== Proteins co-immunoprecipitating with RNA polymerase II (RPII215) versus control IgG in untreated Drosophila S2 cells ==

The largest subunit of RNA polymerase II (RPII215, the fly counterpart of RPB1) was immunoprecipitated from untreated Drosophila S2 cells, and its co-purifying proteins were compared with those from a control IgG pull-down. The study found that flies carry out transcription-coupled repair even though they lack a homolog of the mammalian coupling factor CSB, overturning an earlier report that they lack this repair. It therefore asked which factors might couple transcription to nucleotide excision repair in flies. Here the cells were not irradiated, so this comparison captures the baseline partners of the polymerase.

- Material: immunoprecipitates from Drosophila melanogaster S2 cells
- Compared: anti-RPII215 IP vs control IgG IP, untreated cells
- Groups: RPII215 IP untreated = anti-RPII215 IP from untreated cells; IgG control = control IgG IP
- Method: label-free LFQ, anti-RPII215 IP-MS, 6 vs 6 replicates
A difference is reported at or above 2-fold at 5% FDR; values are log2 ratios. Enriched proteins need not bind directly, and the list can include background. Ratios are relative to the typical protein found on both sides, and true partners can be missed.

Of 396 proteins tested, 19 were enriched.

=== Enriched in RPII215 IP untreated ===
pps (Protein partner of snf, isoform A): +5.1, 4/4 agree; Polr2B (DNA-directed RNA polymerase II subunit RPB2): +4.3, 6/6 agree; Polr2A (DNA-directed RNA polymerase II subunit RPB1): +4.0, 6/6 agree; muc (Midline uncoordinated, isoform A): +3.6, 4/4 agree; Polr2C (DNA-directed RNA polymerase II subunit RPB3): +3.2, 5/5 agree; vig (LD07162p): +3.1, 4/4 agree; dom (Helicase domino): +3.0, 4/4 agree; Chd1 (Chromodomain-helicase-DNA-binding protein 1): +2.7, 3/3 agree; alt (Aluminum tubes, isoform A): +2.7, 2/2 agree; Polr2E (DNA-directed RNA polymerases I, II, and III subunit RPABC1): +2.4, 5/5 agree; Cam (Calmodulin): +2.0, 2/2 agree; Brr2 (U5 small nuclear ribonucleoprotein 200 kDa helicase): +1.7, 6/6 agree; Hcf (Host cell factor): +1.5, 5/5 agree; Clamp (Transcription factor Clamp): +1.3, 4/4 agree; yps (Ypsilon schachtel, isoform B): +1.3, 4/4 agree; Spt5 (Transcription elongation factor SPT5): +1.3, 6/6 agree; Spt6 (Transcription elongation factor SPT6): +1.2, 6/6 agree; Ctr9 (Ctr9, isoform A): +1.0, 6/6 agree.

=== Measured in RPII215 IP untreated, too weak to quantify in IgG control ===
mxc (Multi sex combs, isoform A): 6/6 replicates.

Core polymerase subunits RPB1, RPB2, RPB3 and RPABC1 are strongly enriched, together with the elongation factors SPT5 and SPT6, the PAF complex component Ctr9, and the chromatin remodelers Domino and CHD1. Multi sex combs (Mxc), a histone locus body scaffold, was detected only with the polymerase antibody. Calmodulin and Aluminum tubes are less obvious partners and may be nonspecific binders. The six runs per group are three biological replicates each measured twice, not six independent samples.